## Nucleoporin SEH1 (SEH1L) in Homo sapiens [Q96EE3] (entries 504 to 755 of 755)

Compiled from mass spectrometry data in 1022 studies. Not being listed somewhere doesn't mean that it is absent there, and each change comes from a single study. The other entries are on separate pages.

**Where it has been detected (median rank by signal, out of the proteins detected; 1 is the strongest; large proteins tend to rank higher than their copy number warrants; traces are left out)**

- SK-OV-3 cells; rank 2600 of 4900 (2 studies, 2400 to 2700)
- lung; rank 3200 of 7300 (4 studies, 1300 to 4100)
- enteroids; rank 2900 of 6300 (1 study)
- MEL202 R625G-DEG cells; rank 3300 of 7900 (1 study)
- trophectoderm stem cells; rank 2000 of 3000 (1 study)
- exocrine pancreas parenchyma; rank 2900 of 5900 (1 study)
- coronary artery smooth muscle cells; rank 2400 of 4000 (1 study)
- KMS-34 cells; rank 2600 of 4700 (1 study)
- patient-derived tumoroids; rank 3000 of 6600 (1 study)
- iPSC-derived neurons; rank 3100 of 6800 (6 studies, 1900 to 3800)
- SCaBER cells; rank 2800 of 5400 (1 study)
- UPMM3 cells; rank 2100 of 3200 (1 study)
- skin; rank 2600 of 4700 (5 studies, 2300 to 3100)
- HEL92.1.7 cells; rank 2900 of 5800 (1 study)
- bronchial epithelial cells; rank 2800 of 5500 (1 study)
- adipose tissue mast cells; rank 2100 of 3000 (1 study)
- thoracic aorta; rank 3100 of 6800 (1 study)
- brain microvascular endothelial cells; rank 2700 of 5100 (4 studies, 2300 to 2900)
- neutrophils; rank 2400 of 3900 (2 studies, 1800 to 3000)
- mature monocyte-derived dendritic cells (Homo sapiens with human herpesvirus 1); rank 2300 of 3800 (1 study)
- diffuse intrinsic pontine glioma cells; rank 2400 of 3800 (1 study)
- MCF7-TR cells; rank 2100 of 3100 (1 study)
- prostate tumor orthograft (Homo sapiens with Mus musculus); rank 2100 of 3100 (1 study)
- fibroblasts (Homo sapiens with human cytomegalovirus); rank 3100 of 6600 (1 study)
- primary hepatocytes; rank 2800 of 5400 (2 studies, 2700 to 2900)
- JJN-3 cells; rank 3600 of 8400 (1 study)
- monocyte-derived mature dendritic cells (Homo sapiens with Human alphaherpesvirus 1); rank 2400 of 3900 (1 study)
- myoblasts (Homo sapiens with Zika virus); rank 2200 of 3300 (1 study)
- colon organoids; rank 3400 of 7500 (1 study)
- naive pluripotent stem cells; rank 2600 of 4300 (1 study)
- EGI-1 cells; rank 3000 of 5800 (1 study)
- paraganglioma; rank 2300 of 3500 (1 study)
- exocrine pancreas; rank 3000 of 5800 (2 studies, 2200 to 3800)
- myoblasts; rank 2300 of 3400 (1 study)
- OE19 cells; rank 2200 of 3200 (1 study)
- HFF cells infected with parasites (Toxoplasma gondii with Homo sapiens); rank 2500 of 4000 (1 study)
- ovarian carcinoma; rank 2600 of 4400 (1 study)
- brain endothelial cells; rank 3600 of 8500 (1 study)
- ECRF24 cells; rank 2300 of 3300 (1 study)
- intracellular in epithelial cells (Pseudomonas aeruginosa with Homo sapiens); rank 2600 of 4200 (1 study)
- NCI-H292 cells; rank 3000 of 6000 (1 study)
- MUTZ-3 cells; rank 2500 of 4200 (1 study)
- bronchial epithelial cells (Homo sapiens with Severe acute respiratory syndrome-related coronavirus); rank 2900 of 5400 (1 study)
- Kasumi-1 cells; rank 2700 of 4500 (3 studies, 2100 to 2700)
- HFFF2 cells (Homo sapiens with Human betaherpesvirus 5); rank 3300 of 6800 (1 study)
- epidermis of skin equivalent; rank 2400 of 3700 (1 study)
- OPM-2 cells; rank 3600 of 8100 (1 study)
- dermal fibroblasts; rank 3100 of 6200 (4 studies, 2100 to 3600)
- bronchial epithelial cells (Homo sapiens with Severe acute respiratory syndrome coronavirus 2); rank 2900 of 5400 (1 study)
- iPSC-derived midbrain progenitor cells; rank 3300 of 6700 (1 study)
- aortic endothelial cells; rank 3700 of 8600 (1 study)
- endothelial colony forming cells; rank 3700 of 8300 (1 study)
- granulosa cells; rank 2900 of 5200 (2 studies, 2600 to 3200)
- C3A cells; rank 2400 of 3400 (1 study)
- 2-cell embryo; rank 3200 of 6100 (1 study)
- NCI-H929 cells; rank 3700 of 8500 (1 study)
- perirhinal cortex; rank 2800 of 4900 (1 study)
- A375R cells; rank 3100 of 5600 (1 study)
- pluripotent stem cell-derived neurons; rank 2600 of 4100 (1 study)
- IMR-90 cells; rank 3500 of 7500 (1 study)
- myotubes; rank 2800 of 4800 (1 study)
- AML blasts; rank 3100 of 5800 (2 studies, 1800 to 4400)
- lung microvascular endothelial cells; rank 2800 of 4600 (1 study)
- pancreas; rank 3200 of 6300 (2 studies, 3200 to 3300)
- iPSC-derived astrocytes; rank 3400 of 6800 (4 studies, 1700 to 4200)
- OECM-1 cells; rank 3300 of 6700 (1 study)
- macrophages; rank 2500 of 3900 (1 study)
- myocardium; rank 3200 of 6000 (1 study)
- cardiac endothelial cells; rank 3800 of 8400 (1 study)
- placenta barrier model; rank 3400 of 7000 (1 study)
- cerebral cortex; rank 3200 of 6100 (2 studies, 3000 to 3400)
- pancreatic islets; rank 3100 of 5800 (2 studies, 2400 to 3900)
- dermal lymphatic endothelial cells; rank 2800 of 4600 (1 study)
- liver; rank 2900 of 4900 (13 studies, middle half 2300 to 3200)
- kidney tubules; rank 3000 of 5000 (1 study)
- breast; rank 3400 of 6600 (2 studies, 2300 to 4600)
- left ventricle; rank 3300 of 6200 (3 studies, 3100 to 4100)
- esophagus; rank 3300 of 5900 (2 studies, 3000 to 3500)
- iPSC-derived dopaminergic neurons; rank 4000 of 8800 (1 study)
- hippocampus; rank 2900 of 4700 (2 studies, 2500 to 3400)
- CA1 region of hippocampus; rank 3100 of 5300 (1 study)
- colorectal tumor; rank 3400 of 6100 (3 studies, 2600 to 3500)
- right atrial appendage; rank 2700 of 3900 (1 study)
- MFM223 and MDA-MB-231 cells; rank 3600 of 6900 (1 study)
- SK-BR-3 cells; rank 3300 of 5700 (2 studies, 2900 to 3700)
- endothelial cells; rank 2900 of 4300 (1 study)
- KGN cells; rank 2800 of 4100 (3 studies, 2400 to 3200)
- nasal mucosa; rank 2800 of 4000 (1 study)
- colon; rank 3000 of 4800 (3 studies, 2000 to 3700)
- kidney tubulointerstitium; rank 3600 of 6800 (1 study)
- liver endothelial cells; rank 4100 of 8400 (1 study)
- stem cell-derived islets; rank 3000 of 4700 (1 study)
- cholangiocytes; rank 3800 of 7500 (1 study)
- nasal epithelium ALI culture (Homo sapiens with Severe acute respiratory syndrome coronavirus 2); rank 2900 of 4300 (1 study)
- brain; rank 3200 of 5100 (3 studies, 2100 to 3800)
- BEAS-2B cells; rank 3200 of 5100 (2 studies, 1700 to 4700)
- lung endothelial cells; rank 4100 of 8500 (1 study)
- dermal microvascular endothelial cells; rank 3700 of 6700 (2 studies, 3600 to 3700)
- iPSC-derived macrophages; rank 3300 of 5300 (3 studies, 2000 to 3300)
- intestinal organoid monolayers (Homo sapiens with microbial community); rank 3600 of 6300 (1 study)
- Burkitt lymphoma tumor; rank 3100 of 4900 (1 study)
- nasal epithelium ALI culture; rank 3000 of 4300 (1 study)
- EBC-1 cells; rank 3800 of 7100 (1 study)
- cultured breast cell line; rank 3800 of 6900 (1 study)
- right atrium; rank 3300 of 5300 (1 study)
- RCC4 cells; rank 3700 of 6300 (1 study)
- left atrium; rank 3400 of 5300 (1 study)
- bronchoalveolar lavage fluid; rank 3100 of 4600 (1 study)
- soleus muscle; rank 3500 of 5800 (1 study)
- HFFF2 cells; rank 3800 of 6700 (1 study)
- high-grade glioma; rank 3200 of 4600 (1 study)
- umbilical vein endothelial cells; rank 3600 of 5900 (3 studies, 670 to 3600)
- hippocampal graft (Homo sapiens with Mus musculus); rank 4100 of 7600 (1 study)
- colorectal adenoma; rank 3700 of 6300 (2 studies, 3500 to 3900)
- urinary bladder; rank 3200 of 4600 (1 study)
- VL-17A cells; rank 3700 of 6100 (1 study)
- HEL cells; rank 3500 of 5500 (1 study)
- vertebra; rank 3600 of 5700 (1 study)
- kidney endothelial cells; rank 4400 of 8500 (1 study)
- jejunal enteroids; rank 3900 of 6700 (1 study)
- low-grade serous ovarian carcinoma cell lines; rank 3600 of 5500 (1 study)
- temporal cortex; rank 3500 of 5300 (1 study)
- blood outgrowth endothelial cells; rank 4600 of 8300 (1 study)
- transplanted colon organoids; rank 4200 of 6700 (1 study)
- synovial fibroblasts; rank 4000 of 6000 (1 study)
- white matter; rank 4700 of 6900 (1 study)

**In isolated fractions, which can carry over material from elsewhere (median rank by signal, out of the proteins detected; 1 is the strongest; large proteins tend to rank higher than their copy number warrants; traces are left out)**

- RPE1 cells, chromatin; rank 490 of 4600 (1 study)
- HEK293 cells, chromatin; rank 520 of 4500 (1 study)
- Huh7 cells, nucleus; rank 570 of 4200 (1 study)
- RS4;11 cells, cell surface; rank 460 of 2600 (1 study)
- foreskin fibroblasts, nucleus; rank 650 of 4500 (1 study)
- KBM-7 cells, chromatin; rank 590 of 3200 (1 study)
- EBV B lymphoblastoid cells, cell surface; rank 590 of 2700 (1 study)
- L363 cells, cell surface; rank 630 of 3000 (1 study)
- naive pluripotent stem cells, chromatin; rank 880 of 5600 (1 study)
- HEK293F cells, nucleus; rank 840 of 5100 (1 study)
- AMO-1 cells, cell surface; rank 580 of 2400 (2 studies, 460 to 700)
- K562 cells, lysosomes; rank 720 of 3700 (1 study)
- HEK293 cells, Sarkosyl-soluble fraction; rank 700 of 3300 (1 study)
- U2OS cells, chromatin; rank 820 of 4400 (2 studies, 560 to 1100)
- REH cells, cell surface; rank 610 of 2300 (1 study)
- MDA-MB-231 cells, nucleus; rank 980 of 4600 (1 study)
- fibroblasts, nucleus (Homo sapiens with Murine respirovirus); rank 1200 of 6600 (1 study)
- Jurkat cells, extracellular vesicles; rank 920 of 3600 (1 study)
- fibroblasts, nucleus; rank 1200 of 6600 (1 study)
- HCT116 cells, nucleus; rank 860 of 3100 (4 studies, 580 to 1100)
- K562 cells, lysosomal insoluble fraction; rank 970 of 3600 (1 study)
- engineered vascular tissue, ECM-enriched extract (guanidine); rank 1600 of 7800 (1 study)
- kidney organoids, cellular fraction; rank 1200 of 4100 (1 study)
- PC-3 cells, membranes; rank 1300 of 4600 (1 study)
- Huh7 cells, cytoplasm; rank 1600 of 5700 (1 study)
- iPSC-derived cardiac fibroblast matrix, decellularized extracellular matrix; rank 1600 of 5700 (1 study)
- K562 cells, NP-40-soluble fraction; rank 1600 of 5400 (1 study)
- glioblastoma cells, mitochondria-associated membranes; rank 1900 of 7500 (1 study)
- fibroblasts, organelles; rank 1900 of 6700 (1 study)
- A549 cells, late endosomes (Homo sapiens with Influenza A virus); rank 2000 of 7200 (1 study)
- fibroblasts, organelles (Homo sapiens with Murine respirovirus); rank 2000 of 6700 (1 study)

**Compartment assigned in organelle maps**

- nucleus; Flp-In 293 cells, U2OS cells, SGBS preadipocytes, THP-1 cells

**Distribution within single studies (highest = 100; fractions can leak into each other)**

- REH cells cell surface 100, RS4;11 cells cell surface 98, EBV B lymphoblastoid cells cell surface 78, KOPN-8 cells cell surface 49
- HL-60 cells 100, THP-1 cells 87, U-937 cells 87, OCI-AML3 cells 85, down to HEL92.1.7 cells 43
- KYSE-270 cells 100, SU.86.86 cells 87, COR-L24 cells 47, TT cells 38
- induced pluripotent stem cells 100, iPSC-derived endothelial cells 30, HUVEC 27
- fractions of neural stem cells: nucleus 100, whole 54, cytosol 47
- fractions of HEK293T cells: REEP5-positive ER membrane vesicles 100, microsomes 48, whole 36
- fractions of MDA-MB-231 cells: small extracellular vesicles 100, large extracellular vesicles 67, blebbisomes 52, motile vesicles 38

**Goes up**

- BRG1 knockout after 8 months vs early time point — human HCT116 colorectal cancer cells — 1.4x (n=2)
- Httex1 72Q vs Httex1 16Q — urea-soluble insoluble fraction of human HEK293 cells transfected with huntingtin exon 1 constructs — 3.2x (n=3)
- MG132 vs DMSO in cysteine-free medium — human HEK293T cells — 1.8x (n=4)
- MERS-CoV infection (24 h) vs mock — human Huh7 hepatoma cells — 1.4x (n=3)
- iPSC 201B7 vs parental dermal fibroblasts — human induced pluripotent stem cells 201B7 vs human dermal fibroblasts HDF1388 in culture — 2.3x (n=3)
- co-culture with neural progenitor cells vs spheroids alone — human MCF-7 breast cancer cells FACS-sorted from 3D spheroids — 1.4x (n=4)
- acinar cell carcinoma vs normal — formalin-fixed paraffin-embedded pancreas tissue from people — 1.8x (n=9)
- pancreatoblastoma vs normal — formalin-fixed paraffin-embedded pancreas tissue from people — 2.1x (n=9)
- Semliki Forest virus infection vs mock — human THP-1 cells — 1.7x (n=4)
- MVA infection (12 h) vs mock-infected (12 h) — PMA-differentiated human THP-1 macrophages — 1.5x (n=2)
- MVA infection with cytosine arabinoside (12 h) vs mock-infected (12 h) — PMA-differentiated human THP-1 macrophages — 1.4x (n=2)

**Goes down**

- osteogenic induction for 14 days vs growth medium (day 0), control shRNA cells — human ASC/TERT1 adipose-derived mesenchymal stem cells carrying a control shRNA vector — 1.5x (n=3)
- EBV infection (4 days) vs uninfected — primary B cells isolated from human peripheral blood and cultured — 1.3x (n=3)
- EBV infection (7 days) vs uninfected — primary B cells isolated from human peripheral blood and cultured — 1.4x (n=3)
- EBV infection (14 days) vs uninfected — primary B cells isolated from human peripheral blood and cultured — 1.4x (n=3)
- EBV infection (28 days) vs uninfected — primary B cells isolated from human peripheral blood and cultured — 1.5x (n=3)
- 24 h after induction vs uninduced, both DMSO vehicle — chromatin fraction of human BLaER1 cells — 1.6x (n=3)
- day 25 vs day 0 of differentiation — human cerebral organoids derived from stem cells — 1.4x (n=4)
- day 43 vs day 0 of differentiation — human cerebral organoids derived from stem cells — 1.7x (n=4)
- day 70 vs day 0 of differentiation — human cerebral organoids derived from stem cells — 2.4x (n=4)
- day 120 vs day 0 of differentiation — human cerebral organoids derived from stem cells — 2.6x (n=4)
- 3D bioreactor vs 2D plate culture, exomeres — conditioned medium of human DiFi colorectal cancer cells — quantified only in Exomere 2D (n=3)
- neoplastic parenchyma vs histologically healthy acinar parenchyma — microdissected parenchymal regions of pancreas from pancreatic ductal adenocarcinoma patients — 2.9x (n=9)
- chronic heat stress 39 °C for 4 days vs 37 °C, Hsp90β knockout — human HEK293T cells — 1.5x (n=3)
- day 12 of hepatogenic differentiation vs day 0 undifferentiated — human induced pluripotent stem cells undergoing hepatogenic differentiation — 2.2x (n=4)
- day 12 of HC3X differentiation vs day 0 undifferentiated — human induced pluripotent stem cells undergoing hepatogenic differentiation — 2.1x (n=4)
- day 20 of HC3X differentiation vs day 0 undifferentiated — human induced pluripotent stem cells undergoing hepatogenic differentiation — 2.3x (n=4)
- Ngn2-induced neurons (18 days) vs hiPSCs — human hiPSC-derived Ngn2-induced neurons vs human hiPSCs — 2.1x (n=2)
- day 1 vs day 0 of neuronal differentiation — H9 human embryonic stem cells differentiating into induced neurons by NGN2 induction — 1.6x (n=2)
- day 2 vs day 0 of neuronal differentiation — H9 human embryonic stem cells differentiating into induced neurons by NGN2 induction — 1.9x (n=2)
- day 4 vs day 0 of neuronal differentiation — H9 human embryonic stem cells differentiating into induced neurons by NGN2 induction — 2x (n=2)
- day 6 vs day 0 of neuronal differentiation — H9 human embryonic stem cells differentiating into induced neurons by NGN2 induction — 1.9x (n=2); this study has 3 more such comparisons
- 9 days of differentiation vs undifferentiated iPSCs — human iPSC-derived NGN2-induced glial-free excitatory neurons (igNeurons) differentiated from iPSCs — 1.8x (n=3)
- day 40 neurons vs undifferentiated iPSCs — human iPSC-derived NGN2-induced glial-free excitatory neurons (igNeurons) differentiated from iPSCs — 2.6x (n=3)
- day 7 of neuronal induction vs undifferentiated iPSCs — human iPSC-derived cells carrying doxycycline-inducible NGN2, cultured feeder-free — 1.7x (n=3)
- day 14 of neuronal induction vs undifferentiated iPSCs — human iPSC-derived cells carrying doxycycline-inducible NGN2, cultured feeder-free — 2x (n=3)
- iPSC-derived endothelial cells (day 21) vs undifferentiated iPSCs — human iPSC-derived endothelial cells vs human induced pluripotent stem cells — 2.6x (n=3)
- day 10 of neuronal differentiation vs undifferentiated iPSCs — human KOLF2.1J iPSCs differentiated into neurons in culture — 1.9x (n=5)
- day 14 of neuronal differentiation vs undifferentiated iPSCs — human KOLF2.1J iPSCs differentiated into neurons in culture — 1.9x (n=5)
- day 21 of neuronal differentiation vs undifferentiated iPSCs — human KOLF2.1J iPSCs differentiated into neurons in culture — 1.9x (n=5)
- day 28 of neuronal differentiation vs undifferentiated iPSCs — human KOLF2.1J iPSCs differentiated into neurons in culture — 2.4x (n=5)
- day 11 of differentiation vs day 0 iPSCs — human Ff-I01 iPSCs differentiated into hepatocyte-like cells in 2D culture — 1.3x (n=3)
- day 13 of differentiation vs day 0 iPSCs — human Ff-I01 iPSCs differentiated into hepatocyte-like cells in 2D culture — 1.4x (n=3)
- day 17 of differentiation vs day 0 iPSCs — human Ff-I01 iPSCs differentiated into hepatocyte-like cells in 2D culture — 1.4x (n=2)
- day 21 of differentiation vs day 0 iPSCs — human Ff-I01 iPSCs differentiated into hepatocyte-like cells in 2D culture — 1.6x (n=3)
- ATP6V1E1 knockdown vs non-targeting control — lysosomes isolated by Lyso-IP from human K562 CRISPRi cells (total lysosomal extract) — 1.9x (n=3)
- day 15 of differentiation vs day 0, wild type — human LUHMES cells differentiated towards neurons in culture — 2.1x (n=3)
- palbociclib (7 days) vs DMSO, in serum-containing medium — human MDA-MB-231 breast cancer cells — 1.8x (n=2)
- palbociclib (7 days) vs DMSO, serum-free medium for the last 24 h — human MDA-MB-231 breast cancer cells — 1.5x (n=3)
- day 18 vs day 0 of neuronal induction, 2D culture — human ReNcell neural stem cells differentiated into neurons — 1.7x (n=2)
- miR-143 mimic vs scrambled control miRNA — primary human retinal endothelial cells — 2.2x (n=4)
- differentiated vs undifferentiated, wild type — human SH-SY5Y neuroblastoma cells — 1.7x (n=3)

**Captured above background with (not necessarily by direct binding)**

- ARNTL pull-down vs IgG, enzalutamide-resistant 42D cells — RIME pull-downs from human 42D enzalutamide-resistant prostate cancer cells — 2.6x (n=4)
- m6A-methylated ARE probe vs unmethylated probe — RNA probe (GGACU-UUAUU ARE motif) pull-downs from lysates of activated human T cells — 2.1x (n=4, technical repeats)
- anti-p110alpha pull-down vs IgG control — immunoprecipitates from human EFE184 endometrial cancer cells — quantified only in p110alpha IP (n=3)
- TurboID-TMEM192 vs cytosolic TurboID-NES, both after starvation and replenishment — streptavidin pull-downs of biotinylated proteins from human Flp-In T-REx 293 cells expressing TurboID fusions — 11x (n=3)
- anti-CCT3 IP vs mock IgG IP, nuclear fraction — pull-downs from the nuclear fraction of DSP-crosslinked human HEK293-F cells — quantified only in nucleus CCT3 (n=4)
- SFB-FAM134B pull-down vs SFB-empty pull-down, both with non-targeting siRNA — pull-downs of SFB-tagged proteins from human HEK293T cells — 3.2x (n=3)
- HA-NS1 (F103/M106, G184) pull-down vs untransfected control — anti-HA pull-downs from human HEK293T cells — 3.7x (n=4)
- lysosomal APEX2 (LAMP1) vs cytosolic APEX2 (NES) — streptavidin pull-downs of APEX2-biotinylated proteins from human HEK293T cells — 3.6x (n=3)
- late endosome/lysosome APEX2 (LAMTOR1) vs cytosolic APEX2 (NES) — streptavidin pull-downs of APEX2-biotinylated proteins from human HEK293T cells — 2.2x (n=3)
- Af1521 beads vs empty beads, with macrodomain 1 mutant PARP14 expressed — Af1521 macrodomain pull-downs from human HEK293T cells expressing YFP-PARP14 vs empty control-bead pull-downs from human HEK293T cells expressing YFP-PARP14 — 2x (n=5, technical repeats)
- HA-FBXO31(ΔF-box, D334N) pull-down vs no-bait control, untreated cells — anti-HA pull-downs from FBXO31-knockout human HEK293T cells expressing HA-FBXO31(ΔF-box, D334N) vs FBXO31-knockout human HEK293T cells without HA-tagged bait, anti-HA pull-downs — 2.1x (n=3)
- Flag-p62 pull-down vs empty vector pull-down — anti-Flag pull-downs from human HEK293T cells — 6.8x (n=3)
- ARNTL pull-down vs IgG, cells in FBS — RIME pull-downs from human LNCaP prostate cancer cells — 2.3x (n=4)
- ERα BAR vs no-primary-antibody control — BAR pull-downs from human MCF7 cells — 3.6x (n=3)
- TRIM24 pull-down vs IgG — RIME pull-downs from human MCF-7 cells — quantified only in MCF-7 TRIM24 (n=4)
- HA-FLAG-CCNF pull-down vs HA-FLAG-TBC1D7 pull-down — anti-HA pull-downs from human SH-SY5Y cells stably expressing HA-FLAG-tagged proteins — 3x (n=3)

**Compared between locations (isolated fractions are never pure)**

- late vs early endosomes, infected without amphotericin B — Homo sapiens A549 cells — 1.8x higher (n=3)
- blood outgrowth endothelial cells vs umbilical vein endothelial cells, both untreated — Homo sapiens — 2.2x lower (n=3)
- immune-enriched vs tumor-enriched cellular neighborhood — archival FFPE triple-negative breast cancer tissue, laser-microdissected cellular neighborhoods — 1.5x lower (n=4)
- nucleus vs cytosol, resting cells — Homo sapiens CD4+ T cells — 3.2x higher (n=3)
- isolated cerebral vessels vs bulk cortical tissue — cortical brain tissue of healthy adult humans — 3.6x higher (n=4)
- nucleus vs cytoplasm in mock-infected cells — Homo sapiens cultured cells — 14x higher (n=4)
- supermeres vs extracellular vesicle pellet, 2D culture — conditioned medium of human DiFi colorectal cancer cells — 10x lower (n=3)
- fibroblasts vs iPSCs — Homo sapiens — 1.4x lower (n=3)
- foreskin fibroblasts vs HS980 embryonic stem cells — Homo sapiens — 1.3x lower (n=3)
- nuclear vs cytoplasmic fraction, mock-infected — Homo sapiens foreskin fibroblasts — 12x higher (n=3)
- nuclear fraction vs cytoplasmic fraction — Homo sapiens HEK293F cells — 6.7x higher (n=4)
- microsomes vs cell lysate — human HEK293T cells expressing cleavable epitope-tagged REEP5 — 1.3x higher (n=3)
- HUVECs vs iPSCs — Homo sapiens — 3.3x lower (n=3)
- neurites vs somata, wild-type ZNF804A — Homo sapiens iPSC-derived cortical neurons — 1.8x lower (n=5)
- MoVes vs small EVs — extracellular vesicles from human MDA-MB-231 breast cancer cells — 2.6x lower (n=3)
- nucleus vs whole cell input — human neural stem cells — 1.8x higher (n=4)
- nucleus vs cytosol — human neural stem cells — 2.1x higher (n=4)

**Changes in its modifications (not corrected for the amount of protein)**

- S189 phosphorylation (Q96EE3): 10% serum (10 min) vs untreated — human cardiac myocytes (HCM) in culture — 6.7x lower (n=4)
- S259 phosphorylation (Q96EE3): MRTX1257 (24 h) vs DMSO — human NCI-H358 lung cancer cells — 1.3x higher (n=4)